Title: Homo sapiens PCDH10 – Protocadherin-10

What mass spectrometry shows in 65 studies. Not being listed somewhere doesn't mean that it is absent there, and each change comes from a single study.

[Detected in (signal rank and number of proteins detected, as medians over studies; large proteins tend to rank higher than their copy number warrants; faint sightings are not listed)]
• cerebrospinal fluid — no. 560 of 1100 (11 studies, middle half 500 to 720)
• CHP-212 cells — no. 1200 of 1900 (1 study)
• CA1 region of hippocampus — no. 2100 of 5300 (1 study)
• iPSC-derived cortical neurons — no. 2100 of 4600 (1 study)
• umbilical vein endothelial cells — no. 2400 of 5500 (2 studies, 1400 to 3500)
• hippocampus — no. 2300 of 4700 (2 studies, 1700 to 2800)
• BJ-5ta cells — no. 2700 of 6400 (1 study)
• 1321N1 cells — no. 3500 of 11000 (1 study)
• prefrontal cortex — no. 3100 of 8500 (1 study)
• aortic smooth muscle cells — no. 2700 of 5300 (1 study)
• SK-N-SH cells — no. 2200 of 3300 (1 study)
• lentoid bodies — no. 3500 of 8700 (1 study)
• coronary artery endothelial cells — no. 2700 of 4800 (1 study)
• iPSC-derived neurons — no. 3400 of 7500 (4 studies, 1300 to 3700)
• aortic endothelial cells — no. 3800 of 8600 (1 study)
• cerebral cortex — no. 3200 of 5600 (3 studies, 2900 to 3900)
• white matter — no. 3600 of 6900 (1 study)
• temporal cortex — no. 3000 of 4800 (2 studies, 2800 to 3300)
• perirhinal cortex — no. 3200 of 4900 (1 study)
• entorhinal cortex — no. 3200 of 4800 (1 study)
• iPSC-derived dopaminergic neurons — no. 4800 of 8800 (1 study)
• HUVEC — no. 4600 of 7500 (2 studies, 4500 to 4700)
• KG-1a cells — no. 4100 of 6000 (1 study)
• choroid plexus organoids — no. 4300 of 6300 (1 study)
• cardiac endothelial cells — no. 4900 of 8400 (1 study)
• kidney endothelial cells — no. 5200 of 8500 (1 study)
• brain endothelial cells — no. 5200 of 8500 (1 study)
• HCT116 cells — no. 5900 of 11000 (1 study)
• hippocampal graft (Homo sapiens with Mus musculus) — no. 5200 of 7600 (1 study)
• iPSC-derived neural cells — no. 5500 of 8300 (1 study)
• SK-MEL-28 cells — no. 7000 of 11000 (1 study)

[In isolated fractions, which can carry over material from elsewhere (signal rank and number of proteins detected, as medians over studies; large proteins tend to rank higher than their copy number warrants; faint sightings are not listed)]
• KOPN-8 cells, cell surface — no. 84 of 2100 (1 study)
• HUVEC, culture medium — no. 550 of 3100 (1 study)

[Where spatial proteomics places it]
• plasma membrane — HEK293 cells, iNeurons

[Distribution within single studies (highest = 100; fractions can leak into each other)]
• KOPN-8 cells cell surface 100, REH cells cell surface 1, SUP-B15 cells cell surface 1, BV-173 cells cell surface 1
• KOPN-8 cells 100, CCRF-CEM cells 26, PEER cells 16, MOLT-14 cells 15, down to COG-LL-402h cells 5

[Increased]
• 3D culture vs 2D adherent culture, control shGFP cells, in human A673 Ewing sarcoma cells: 1.4x (n=3)
• 1% O2 vs 20% O2 for 7 days, in primary human coronary artery endothelial cells cultured for 7 days: 2.6x (n=5)
• cortical organoids (IDMA medium) vs undifferentiated iPSCs, in 10-week cortical organoids differentiated from human induced pluripotent stem cells vs human induced pluripotent stem cells (UCLiOO017-A-1 line): quantified only in IDMA organoid (n=3)
• cortical organoids (BrainPhys medium) vs undifferentiated iPSCs, in 10-week cortical organoids differentiated from human induced pluripotent stem cells vs human induced pluripotent stem cells (UCLiOO017-A-1 line): quantified only in BrainPhys organoid (n=3)
• 14 days of differentiation (PBS) vs undifferentiated, in human neural stem cells differentiated in culture for 14 days vs human neural stem cells in culture: quantified only in PBS (n=3)
• chronic heat stress 39 °C for 4 days vs 37 °C, wild type, in human HEK293T cells: 2.3x (n=3)
• chronic heat stress 39 °C for 4 days vs 37 °C, Hsp90β knockout, in human HEK293T cells: 1.7x (n=3)
• TSPAN3 overexpression vs CD63 overexpression, in extracellular vesicles from human HEK-293T cells: 1.5x (n=3)
• Ngn2-induced neurons (18 days) vs hiPSCs, in human hiPSC-derived Ngn2-induced neurons vs human hiPSCs: 66x (n=2)
• day 7 of neuronal induction vs undifferentiated iPSCs, in human iPSC-derived cells carrying doxycycline-inducible NGN2, cultured feeder-free: quantified only in Day 7 neurons (n=3)
• day 14 of neuronal induction vs undifferentiated iPSCs, in human iPSC-derived cells carrying doxycycline-inducible NGN2, cultured feeder-free: quantified only in Day 14 neurons (n=3)
• pro-fibrotic conditions (no bFGF, higher seeding density) vs control (bFGF), in decellularized extracellular matrix deposited by iPSC-derived cardiac fibroblasts: 4.6x (n=3)
• day 4 of differentiation vs day 0 iPSCs, in human Ff-I01 iPSCs differentiated into hepatocyte-like cells in 2D culture: 2.2x (n=2)
• day 7 of differentiation vs day 0 iPSCs, in human Ff-I01 iPSCs differentiated into hepatocyte-like cells in 2D culture: 6.1x (n=3)
• day 9 of differentiation vs day 0 iPSCs, in human Ff-I01 iPSCs differentiated into hepatocyte-like cells in 2D culture: 5.4x (n=3)
• day 11 of differentiation vs day 0 iPSCs, in human Ff-I01 iPSCs differentiated into hepatocyte-like cells in 2D culture: 2.4x (n=3); this study has 3 more such comparisons
• IL-1β priming vs unprimed, in conditioned medium of placenta-derived mesenchymal stromal cells from human donors: 1.8x (n=3)
• day 3 vs day 0 of neuronal induction, 2D culture, in human ReNcell neural stem cells differentiated into neurons: 2x (n=2)
• day 8 vs day 0 of neuronal induction, 2D culture, in human ReNcell neural stem cells differentiated into neurons: 2.1x (n=2)
• day 18 vs day 0 of neuronal induction, 2D culture, in human ReNcell neural stem cells differentiated into neurons: 2x (n=2)
• day 8 vs day 0 of neuronal induction, 3D culture, in human ReNcell neural stem cells differentiated into neurons: 2.2x (n=2)

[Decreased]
• 15 h (M/early G1) vs 0 h after release from palbociclib arrest, in human hTERT-RPE-1 cells synchronised with palbociclib: 1.3x (n=2)
• TNFα and IL-1β stimulation (14 days) vs unstimulated, in small extracellular vesicles from the supernatant of human iPSC-derived astrocytes: 5.3x (n=5)
• day 3 of neuronal differentiation vs undifferentiated iPSCs, in human KOLF2.1J iPSCs differentiated into neurons in culture: 1.7x (n=5)
• day 7 of neuronal differentiation vs undifferentiated iPSCs, in human KOLF2.1J iPSCs differentiated into neurons in culture: 3.1x (n=5)
• day 10 of neuronal differentiation vs undifferentiated iPSCs, in human KOLF2.1J iPSCs differentiated into neurons in culture: 11x (n=5)
• day 14 of neuronal differentiation vs undifferentiated iPSCs, in human KOLF2.1J iPSCs differentiated into neurons in culture: 3.9x (n=5); this study has 2 more such comparisons
• HSV-1 (MOI 0.1, 5 days) vs mock infection, in human iPSC-derived (KOLF2.1J) neurons differentiated for 21 days: 1.9x (n=3)
• HSV-1 (MOI 1, 5 days) vs mock infection, in human iPSC-derived (KOLF2.1J) neurons differentiated for 21 days: 2.2x (n=3)
• co-culture with MDA-MB-231 cells (24 h, Transwell) vs culture alone, in human MCF7 breast cancer cells: 1.5x (n=3)
• miR-143 mimic vs scrambled control miRNA, in primary human retinal endothelial cells: 8.5x (n=4)
• 10 µM TBBPA vs DMSO (8 days), in in vitro differentiated human SGBS adipocytes: quantified only in DMSO 8 days (n=4)
• 10 µM TCBPS vs DMSO (8 days), in in vitro differentiated human SGBS adipocytes: quantified only in DMSO 8 days (n=4)
• laminar shear stress vs static, in human umbilical vein endothelial cells (HUVEC) cultured under flow or static conditions: 1.7x (n=4)
• laminar vs oscillatory shear stress, in human umbilical vein endothelial cells (HUVEC) cultured under flow or static conditions: 2.1x (n=4)

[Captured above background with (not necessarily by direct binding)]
• nanoparticle set B enrichment vs no nanoparticles, in human cerebrospinal fluid peptides in the flow-through of mixed-mode anion exchange glycopeptide enrichment: 3.7x (n=2)
• miniTurbo-CSNK1G1 (30 min biotin) vs miniTurbo-V5 alone (60 min biotin), in streptavidin pull-downs from human HEK293T cells: quantified only in CK1γ1 bait (n=3)
• miniTurbo-CSNK1G3 (30 min biotin) vs miniTurbo-V5 alone (60 min biotin), in streptavidin pull-downs from human HEK293T cells: quantified only in CK1γ3 bait (n=3)
• late endosome/lysosome APEX2 (LAMTOR1) vs cytosolic APEX2 (NES), in streptavidin pull-downs of APEX2-biotinylated proteins from human HEK293T cells: 2.2x (n=3)

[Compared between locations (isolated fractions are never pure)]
• blood outgrowth endothelial cells vs umbilical vein endothelial cells, both untreated, in Homo sapiens: 4.2x lower (n=3)
• isolated cerebral vessels vs bulk cortical tissue, in cortical brain tissue of healthy adult humans: 8.1x lower (n=4)

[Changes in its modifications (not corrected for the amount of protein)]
• T1012 phosphorylation (Q9P2E7): DYRK1B-SFB overexpression (doxycycline, 36 h) vs DYRK1B control line, in human RPE1 epithelial cells: 3.9x lower (n=2)